ALDH1A2 Retinal dehydrogenase 2, Homo sapiens [O94788]

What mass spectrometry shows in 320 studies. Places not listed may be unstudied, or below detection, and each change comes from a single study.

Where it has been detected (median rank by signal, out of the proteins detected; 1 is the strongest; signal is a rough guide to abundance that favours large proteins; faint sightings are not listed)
- H226 cells — no. 160 of 3100 (1 study)
- MAST109 cells — no. 280 of 8700 (1 study)
- Mast97 cells — no. 300 of 8700 (1 study)
- KCNR cells — no. 300 of 8700 (1 study)
- medulla oblongata — no. 180 of 2900 (1 study)
- thoracic aorta — no. 380 of 6800 (1 study)
- mature monocyte-derived dendritic cells — no. 300 of 3800 (1 study)
- monocyte-derived mature dendritic cells (Homo sapiens with Human alphaherpesvirus 1) — no. 310 of 3900 (1 study)
- monocyte-derived mature dendritic cells — no. 310 of 3900 (1 study)
- stem cell-derived cardiomyocyte aggregates — no. 310 of 4000 (1 study)
- K562 cells — no. 390 of 6100 (19 studies, middle half 360 to 740)
- monocyte-derived mature dendritic cells (Homo sapiens with Human alphaherpesvirus 2) — no. 310 of 3900 (1 study)
- articular chondrocytes — no. 440 of 7200 (1 study)
- mature monocyte-derived dendritic cells (Homo sapiens with human herpesvirus 1) — no. 330 of 3800 (1 study)
- mitral valve — no. 300 of 3000 (1 study)
- mature monocyte-derived dendritic cells (Homo sapiens with human herpesvirus 2) — no. 350 of 3800 (1 study)
- thyroid — no. 280 of 2200 (1 study)
- adrenal gland — no. 490 of 6300 (3 studies, 280 to 3300)
- iPSC-derived podocytes — no. 380 of 3400 (1 study)
- seminal vesicle — no. 280 of 1800 (1 study)
- cartilage chondrocytes — no. 370 of 3100 (1 study)
- microglia — no. 580 of 7200 (1 study)
- temporal lobe — no. 510 of 3800 (1 study)
- Flp-In 293 cells — no. 750 of 7700 (1 study)
- H460 cells — no. 800 of 6500 (1 study)
- frontal cortex — no. 770 of 5300 (2 studies, 500 to 1000)
- C3A cells — no. 670 of 3400 (1 study)
- monocyte-derived macrophages — no. 800 of 4600 (4 studies, 520 to 1800)
- Calu-3 cells (Homo sapiens with Severe acute respiratory syndrome coronavirus 2) — no. 1000 of 7400 (4 studies, 500 to 1700)
- decidua — no. 540 of 1900 (1 study)
- HEK293 Flp-In cells — no. 1200 of 8400 (1 study)
- lentoid bodies — no. 1200 of 8700 (1 study)
- tumor-associated macrophages — no. 900 of 4700 (2 studies, 440 to 1400)
- Flp-In T-REx 293 cells — no. 1200 of 8300 (1 study)
- Huh1 cells — no. 1000 of 5900 (2 studies, 180 to 1800)
- visceral adipose tissue — no. 540 of 1600 (1 study)
- brain microvascular endothelial cells — no. 1200 of 6500 (2 studies, 1000 to 1300)
- 2-cell embryo — no. 1200 of 6100 (1 study)
- germinal vesicle oocytes — no. 1200 of 6000 (1 study)
- glomeruli — no. 1000 of 3800 (2 studies, 590 to 1400)
- right atrium — no. 1200 of 5200 (2 studies, 1100 to 1200)
- kidney tubulointerstitium — no. 1300 of 6800 (1 study)
- pancreas — no. 1200 of 5400 (2 studies, 240 to 2200)
- oocytes — no. 710 of 1900 (1 study)
- nasal mucosa — no. 810 of 2400 (2 studies, 380 to 1200)
- ovary — no. 780 of 2300 (1 study)
- rectal cancer — no. 1100 of 4000 (1 study)
- cartilage — no. 420 of 620 (1 study)
- kidney organoids — no. 1000 of 3800 (2 studies, 580 to 1500)
- kidney endothelial cells — no. 1600 of 8500 (1 study)
- T-REx-293 cells — no. 1400 of 7100 (2 studies, 1200 to 1700)
- infrarenal aorta — no. 830 of 2300 (1 study)
- HEK293 cells — no. 1400 of 6400 (39 studies, middle half 1100 to 2400)
- parietal cortex — no. 1100 of 3700 (1 study)
- Huh7 cells — no. 1800 of 9800 (3 studies, 350 to 3200)
- left atrial appendage — no. 890 of 2200 (1 study)
- olfactory mucosa — no. 1100 of 3300 (1 study)
- Calu-3 cells — no. 1700 of 7400 (2 studies, 760 to 2600)
- acute myeloid leukemia cells — no. 1300 of 4300 (1 study)
- iris — no. 1100 of 2800 (1 study)
- anus — no. 1000 of 2600 (1 study)
- pancreatic duct-like organoids — no. 1500 of 5000 (2 studies, 1400 to 1500)
- sperm — no. 1200 of 3300 (8 studies, middle half 780 to 1500)
- prostate — no. 1100 of 2500 (3 studies, 360 to 1700)
- testis — no. 1300 of 3900 (2 studies, 1100 to 1600)
- HMy2.C1R cells — no. 1900 of 7700 (1 study)
- midbrain organoids — no. 1700 of 6300 (1 study)
- head and neck squamous cell carcinoma tumor — no. 2100 of 9200 (1 study)
- uterine fluid — no. 1100 of 2400 (1 study)
- trophectoderm-like cells — no. 2100 of 8600 (1 study)
- endothelial colony forming cells — no. 2100 of 8300 (1 study)
- tumor — no. 1800 of 6200 (1 study)
- honeycomb cyst airway — no. 1400 of 3500 (1 study)
- skull — no. 1500 of 4200 (2 studies, 1200 to 1900)
- meninges — no. 1300 of 2800 (2 studies, 880 to 1600)
- left atrium — no. 1800 of 5300 (1 study)
- kidney cortex — no. 1700 of 4600 (2 studies, 1400 to 2000)
- THP-1 macrophages — no. 1700 of 4900 (5 studies, 1600 to 3200)
- brain — no. 1800 of 5100 (2 studies, 500 to 3000)
- Huh7 xenograft tumor (Homo sapiens with Mus musculus) — no. 1700 of 4400 (1 study)
- cardiac endothelial cells — no. 2300 of 8400 (1 study)
- lung endothelial cells — no. 2300 of 8500 (1 study)
- THP-1 macrophages (Homo sapiens with Vaccinia virus) — no. 2100 of 7200 (1 study)
- pancreatic islets — no. 1700 of 4700 (1 study)
- brain endothelial cells — no. 2300 of 8500 (1 study)
- NALM-6 cells — no. 2300 of 8100 (1 study)
- umbilical vein endothelial cells — no. 2000 of 5900 (3 studies, 1300 to 2100)
- colon submucosa/wall — no. 1400 of 3000 (1 study)
- HEK293T cells — no. 2000 of 5600 (37 studies, middle half 1400 to 2500)
- pancreatic stroma — no. 1200 of 2000 (1 study)
- kidney — no. 1600 of 3600 (6 studies, 1400 to 2200)
- carotid artery — no. 1200 of 2200 (1 study)
- kidney tubules — no. 1900 of 5000 (1 study)
- heart — no. 1800 of 4300 (2 studies, 620 to 3000)
- carotid atherosclerotic plaque — no. 1800 of 4400 (1 study)
- Expi293F cells — no. 1600 of 3400 (1 study)
- semen — no. 1200 of 1800 (1 study)
- left ventricle — no. 2000 of 5000 (3 studies, 350 to 2300)
- aortic valve — no. 1700 of 3800 (1 study)
- HAP1 cells — no. 2400 of 7000 (4 studies, 1300 to 5200)
- iPSC-derived cardiomyocytes — no. 2600 of 8500 (2 studies, 1400 to 3800)
- glomerulus — no. 1200 of 1900 (3 studies, 1200 to 1800)
- HEK293T cells (Homo sapiens with Severe acute respiratory syndrome coronavirus 2) — no. 2100 of 5200 (1 study)
- urinary bladder — no. 2000 of 4600 (1 study)
- appendix — no. 1400 of 2000 (1 study)
- liver metastasis — no. 2600 of 7000 (1 study)
- hCMEC/D3 cells — no. 1800 of 3200 (1 study)
- aortic endothelial cells — no. 2900 of 8600 (1 study)
- heart left ventricle — no. 2600 of 6800 (2 studies, 2500 to 2700)
- endometrium — no. 2100 of 4000 (1 study)
- urothelial cells — no. 2900 of 7500 (1 study)
- right atrial appendage — no. 2100 of 3900 (1 study)
- right ventricle myocardium — no. 1700 of 2600 (1 study)
- blood outgrowth endothelial cells — no. 3100 of 8300 (1 study)
- liver endothelial cells — no. 3100 of 8400 (1 study)
- lung — no. 2700 of 6100 (4 studies, 1500 to 4800)
- colon goblet cells — no. 2800 of 6800 (1 study)
- iPSC-derived macrophages — no. 2300 of 4500 (4 studies, 390 to 3000)
- N/TERT-1 keratinocytes — no. 2900 of 6900 (1 study)
- pelvis — no. 2600 of 5400 (1 study)
- skeletal muscle — no. 2100 of 3700 (6 studies, 940 to 2900)
- HUVEC — no. 2800 of 6500 (5 studies, 1600 to 4500)
- pancreatic stellate cells — no. 2300 of 4200 (1 study)
- fibroblastic foci — no. 1800 of 2700 (1 study)
- urothelial cells (Homo sapiens with BK polyomavirus) — no. 3100 of 7500 (1 study)
- myocardium — no. 2800 of 6000 (1 study)
- astrocytes — no. 2500 of 4800 (2 studies, 2300 to 2700)
- craniopharyngioma — no. 2700 of 5300 (1 study)
- RKO cells — no. 3200 of 7300 (1 study)
- Jurkat cells — no. 3300 of 7500 (3 studies, 2500 to 3600)
- MOLT-4 cells — no. 2800 of 5600 (2 studies, 2100 to 3600)
- occipital cortex — no. 2400 of 3800 (1 study)
- teratoma — no. 2300 of 3400 (1 study)
- exocrine pancreas parenchyma — no. 3000 of 5900 (1 study)
- liver — no. 2800 of 4900 (7 studies, 29 to 3200)
- ovarian tumor — no. 3700 of 8100 (2 studies, 3300 to 4000)
- breast — no. 3400 of 6600 (2 studies, 3100 to 3700)
- skull bone marrow — no. 2800 of 4300 (1 study)
- dermal microvascular endothelial cells — no. 3500 of 6500 (1 study)
- KMS-34 cells — no. 3000 of 4700 (1 study)
- vertebra — no. 3300 of 5700 (1 study)
- breast tumor — no. 3700 of 6700 (1 study)
- cancer cell lines — no. 3900 of 7300 (1 study)
- kidney tubular epithelial cells — no. 4300 of 9200 (1 study)
- renal proximal tubular epithelial cells — no. 3900 of 7500 (1 study)
- Caco-2 cells (Homo sapiens with Severe acute respiratory syndrome coronavirus 2) — no. 3900 of 7400 (1 study)
- Caco-2 cells — no. 3900 of 7400 (1 study)
- fibroblasts (Homo sapiens with Human betaherpesvirus 5) — no. 3800 of 6900 (1 study)
- blastocyst — no. 3500 of 5800 (1 study)
- induced neurons — no. 4100 of 8000 (2 studies, 4000 to 4200)
- LS180 cells — no. 4800 of 11000 (1 study)
- renal proximal tubular epithelial cells (Homo sapiens with BK polyomavirus) — no. 4000 of 7500 (1 study)
- pancreatic neuroendocrine neoplasm — no. 3900 of 7000 (1 study)
- exocrine pancreas — no. 3900 of 6700 (1 study)
- cerebral cortex — no. 3600 of 5500 (1 study)
- interventricular septum — no. 3600 of 5400 (1 study)
- metastatic pancreatic ductal adenocarcinoma tumor — no. 4300 of 7000 (1 study)
- fibroblasts — no. 4400 of 7200 (2 studies, 3600 to 5300)
- synovial membrane — no. 4400 of 7000 (1 study)
- gastric cancer cell lines — no. 4700 of 7500 (1 study)
- Merkel cell carcinoma xenograft tumor (Homo sapiens with Mus musculus) — no. 5700 of 11000 (1 study)
- Hep3B2.1-7 cells — no. 4500 of 6600 (1 study)
- proximal tubular epithelial cells — no. 4400 of 6400 (1 study)
- SNU-C5 cells — no. 5200 of 8000 (1 study)
- SNU-C5 cells (Homo sapiens with Escherichia coli) — no. 5500 of 9100 (1 study)
- medulloblastoma — no. 5100 of 7700 (2 studies, 4800 to 5400)
- embryonic stem cells — no. 5500 of 8900 (1 study)
- KYSE-270 cells — no. 5300 of 8300 (1 study)
- T-ALL cells — no. 5200 of 7500 (1 study)
- medulloblastoma tumor — no. 5500 of 8300 (1 study)
- 1321N1 cells — no. 6300 of 11000 (1 study)
- SK-MEL-28 cells — no. 6700 of 11000 (1 study)

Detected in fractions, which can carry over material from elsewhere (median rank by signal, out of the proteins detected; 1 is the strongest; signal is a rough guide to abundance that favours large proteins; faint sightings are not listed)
- liver, RIPA-soluble fraction — no. 21 of 2200 (1 study)
- iPSC-derived motor neurons, synaptosomes — no. 41 of 3300 (1 study)
- HPDE cells, culture medium — no. 340 of 2000 (1 study)
- HEK293 cells, cytosol — no. 620 of 3500 (1 study)
- K562 cells, NP-40-soluble fraction — no. 960 of 5400 (1 study)
- K562 cells, mitochondria — no. 820 of 3100 (1 study)
- NCCIT cells, membranes — no. 930 of 3400 (1 study)
- HEK293 cells, soluble fraction — no. 1200 of 4300 (1 study)
- HEK293F cells, cytoplasm — no. 1700 of 5700 (1 study)

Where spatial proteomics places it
- cytosol — Flp-In 293 cells, HEK293 cells

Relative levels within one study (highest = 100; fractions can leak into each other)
- liver cancer cell lines 100, pleura cancer cell lines 61, pancreas cancer cell lines 56, large intestine cancer cell lines 50, down to haematopoietic and lymphoid cancer cell lines 21
- A375 cells 100, G-361 cells 69, SK-MEL-1 cells 51, SH-4 cells 23, down to RPMI-7951 cells 3
- PF-382 cells 100, COG-LL-317 cells 82, MOLT-13 cells 77, MOLT-4 cells 74, down to COG-LL-394h cells 4
- HEK293T cells 100, Jurkat cells 46, CAL-33 cells 23, SK-N-AS cells 10
- HEK293T cells 100, HCT116 cells 42, RPE1 cells 42, U2OS cells 8
- HuH-1 cells 100, PLC/PRF/5 cells 50, Hep3B cells 46, Huh7 cells 42, down to PH5CH hepatocytes 2
- K562 cells 100, Jurkat cells 3
- K562 cells 100, HEK293 cells 22, HepG2 cells 1, RKO cells 1, down to MCF7 cells 1
- HuH-1 cells 100, PLC/PRF/5 cells 50, Hep3B cells 46, Huh7 cells 42, down to PH5CM-LTb1 cells 1
- K562 cells 100, MOLM-16 cells 86, NOMO-1 cells 34
- fractions of HEK293T cells: whole 100, microsomes 57, REEP5-positive ER membrane vesicles 30

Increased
- Y-39983 ROCK inhibitor (1 µM, 48 h) vs vehicle control [human ARPE-19 retinal pigment epithelial cells]: 1.7x (n=3)
- EBV infection (14 days) vs uninfected [primary B cells isolated from human peripheral blood and cultured]: 1.6x (n=3)
- EBV infection (28 days) vs uninfected [primary B cells isolated from human peripheral blood and cultured]: 1.9x (n=3)
- SARS-CoV-2 infection (24 h) vs mock [human Calu-3 cells]: 2.1x (n=3)
- hESC-macrophage engraftment vs no macrophages, day 3 [engineered cardiac microtissues from human embryonic stem cell-derived cardiomyocytes and fibroblasts]: quantified only in Macrophage day 3 (n=7)
- differentiated cells vs stem cells [differentiated epithelial cells of human colon organoids grown in vitro vs stem cells of human colon organoids grown in vitro]: 2.6x (n=3)
- conversion into adipocyte-like cells vs non-converted fibroblasts [normal human dermal fibroblasts cultured in vitro]: quantified only in Adipocyte-like (n=6)
- embryoid body differentiation vs undifferentiated stem cells [embryoid bodies differentiated from human H9 embryonic stem cells vs human H9 embryonic stem cells]: 1.5x (n=3)
- L444P GCase overexpression vs empty vector [human Flp-In T-REx HEK293 cells inducibly expressing V5-FLAG-tagged GCase or empty vector]: 1.3x (n=2)
- MG132 vs DMSO in cysteine-free medium [human HEK293T cells]: 1.7x (n=4)
- IL-4 (48 h) vs untreated [macrophages differentiated from human induced pluripotent stem cells]: 4x (n=3)
- LPS (24 h) vs unstimulated [human iPSC-derived macrophages (KOLF2 line) differentiated in culture]: 5.7x (n=3)
- chronic BRAF-inhibitor resistant vs parental, both DMSO-treated [human K029A melanoma cells]: 4.9x (n=3)
- HSP90beta knockout vs empty vector [human K562 cells]: 2.4x (n=5)
- ATP6V1E1 knockdown vs non-targeting control [lysosomes isolated by Lyso-IP from human K562 CRISPRi cells (total lysosomal extract)]: 2x (n=3)
- day 34 vs day 22 of differentiation [kidney organoids differentiated from human induced pluripotent stem cells]: 3.8x (n=3)
- HFrEF with right ventricular dysfunction vs non-failing donor hearts [left ventricular myocardium of human hearts]: 1.6x (n=10)
- lymphocyte-rich hepatocellular carcinoma vs adjacent normal tissue [formalin-fixed paraffin-embedded liver tissue from patients with hepatocellular carcinoma]: 2.1x (n=13)
- M2 macrophages vs monocytes [monocyte-derived myeloid cells from healthy human blood donors vs monocytes from healthy human blood donors]: 2.9x (n=3)
- M1 polarization (LPS + IFN-gamma) vs M2 polarization (IL-4 + IL-13) [in vitro polarized macrophages derived from blood monocytes of healthy donors]: 2.6x (n=3)
- day 59 duct-like organoids vs day 13 pancreatic progenitors [pancreatic cells differentiated in vitro from human embryonic stem cell line HUES8]: 15x (n=3)
- 5 uM brequinar (24 h) vs DMSO [human PaTu-8988T pancreatic cancer cells]: 1.5x (n=3)
- after vs before 4 weeks of resistance training [pooled Type II muscle fibres from vastus lateralis of young men in the resistance training group]: 1.6x (n=9)
- 2% DMSO vs N2B27 medium without DMSO [human naive pluripotent stem cells differentiated in 2D culture toward trophectoderm]: 1.7x
- laminar shear stress vs static [human umbilical vein endothelial cells (HUVEC) cultured under flow or static conditions]: 1.7x (n=4)
- laminar vs oscillatory shear stress [human umbilical vein endothelial cells (HUVEC) cultured under flow or static conditions]: 2x (n=4)

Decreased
- SARS-CoV-2 infection (24 h) vs mock [human A549-ACE2 cells]: 1.9x (n=4)
- SARS-CoV-2 infection vs mock [primary human brain astrocytes cultured from healthy cortical tissue]: 4.5x (n=3)
- HIV-1 and SARS-CoV-2 co-infection vs mock [primary human brain astrocytes cultured from healthy cortical tissue]: 4.5x (n=3)
- EBV infection (2 days) vs uninfected [primary B cells isolated from human peripheral blood and cultured]: 1.5x (n=3)
- triple-negative breast tumor vs matched adjacent non-tumor tissue [surgically resected breast tissue from patients with triple-negative breast cancer]: 4.2x (n=9)
- 3D culture vs 2D culture [human C3A hepatocellular carcinoma cells]: 2.2x (n=3)
- embryoid body differentiation vs undifferentiated stem cells [embryoid bodies differentiated from human HS980 embryonic stem cells vs human HS980 embryonic stem cells]: 1.5x (n=3)
- STIL vs FOXJ1-negative epithelium [laser-microdissected epithelial cells from human fallopian tube lesions and high-grade serous carcinoma]: 2.4x (n=8)
- invasive carcinoma vs FOXJ1-negative epithelium [laser-microdissected epithelial cells from human fallopian tube lesions and high-grade serous carcinoma]: 12x (n=6)
- TM9SF2 knockdown vs non-targeting shRNA control [human H460 lung cancer cells]: 1.6x (n=3)
- NAA30 knockout vs wild type [human HAP1 cells]: 9.8x (n=4)
- NAA35 knockout vs wild type [human HAP1 cells]: quantified only in wild type (n=4)
- NAA38 knockout vs wild type [human HAP1 cells]: 10x (n=4)
- cPDS vs untreated [human HEK293T cells]: 1.5x (n=5)
- IFNγ plus LPS vs IL-4 (48 h) [macrophages differentiated from human induced pluripotent stem cells]: 5.2x (n=3)
- imatinib-resistant ImR vs parental K562, both drug-free [human K562 chronic myeloid leukemia cells and their imatinib-resistant derivative ImR]: 3.2x (n=4)
- hypoxia (1% O2, 48 h) then 5-day normoxic recovery vs normoxia at day 25 [iPSC-derived kidney organoids at day 25 of differentiation]: 1.9x (n=4)
- hepatocellular carcinoma tumor vs adjacent non-tumor tissue [liver tissue from patients with hepatocellular carcinoma]: 2.2x (n=124)
- hepatocellular carcinoma tumor vs adjacent non-tumorous liver [immune cell-depleted cell pellets (tumor, hepatocyte and stromal cells) from liver tissue of patients with hepatocellular carcinoma]: 2x (n=29)
- prostratin vs untreated [human U1 promonocytic cells latently infected with HIV-1]: 1.4x (n=3)
- DON plus prostratin vs untreated [human U1 promonocytic cells latently infected with HIV-1]: 1.5x (n=3)
- reconditioning with whole blood vs decellularized [tissue-engineered human veins]: 1.4x (n=15)
- severe obesity vs non-obese controls [visceral abdominal adipose tissue of adults]: 1.6x (n=16)

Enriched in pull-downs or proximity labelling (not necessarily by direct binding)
- BirA*-FLAG-HDLBP induced (doxycycline) vs uninduced, both with biotin [streptavidin pull-downs of biotinylated proteins from human HEK293 Flp-In T-REx cells carrying BirA*-FLAG-HDLBP]: quantified only in HDLBP BioID (n=2)
- EYA4-APEX vs cytosolic APEX [APEX proximity-labelling streptavidin pull-downs from human HEK293 cells expressing mu-opioid receptor]: 5.9x (n=3)
- TurboID-CFTR WT pull-down vs non-transfected cells [streptavidin pull-downs of biotinylated proteins from human HEK293 cells]: quantified only in TurboID-CFTR WT (n=4)
- APEX2-ULK1 vs APEX2 alone, both with FIP200 siRNA [APEX2 proximity-labelling streptavidin pull-downs from human HEK293 Flp-In T-REx cells]: 2.4x (n=3)
- alkyne probe ABP816 pull-down vs DMSO [streptavidin pull-downs of probe-labelled HEK293 cell lysate]: quantified only in Probe ABP816 (n=3)
- HA-miniTurboID-DPP9 pull-down vs DPP9 knockout cells without bait [streptavidin pull-downs of biotinylated proteins from human HEK293 DPP9 knockout Flp-In T-REx cells]: quantified only in mTB-DPP9 bait (n=3)
- 10 uM Rabazi probe vs 10 uM rabeprazole without azide [probe-labelling pull-downs from human HEK293 MSR cells]: 5.5x (n=3)
- TTP zinc-finger mutant-APEX2 pull-down vs GFP-APEX2 control [streptavidin pull-downs of APEX2-labelled proteins from doxycycline-induced human HEK293T cells expressing APEX2 fusion constructs]: 2.7x (n=3)

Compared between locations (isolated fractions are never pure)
- nucleus vs cytoplasm in mock-infected cells [Homo sapiens cultured cells]: 16x lower (n=4)
- immortalized HCMEC/D3 cells vs primary HBMVEC [Homo sapiens]: 27x lower (n=3)
- microsomes vs cell lysate [human HEK293T cells expressing cleavable epitope-tagged REEP5]: 1.9x lower (n=3)
- HepG2 cells vs PH5CH hepatocytes [Homo sapiens]: 13x higher (n=3)
- HLE cells vs PH5CH hepatocytes [Homo sapiens]: 6.5x higher (n=3)
- HUVECs vs iPSCs [Homo sapiens]: 6.4x higher (n=3)
- skull vs vertebra [Homo sapiens]: 1.8x higher (n=15)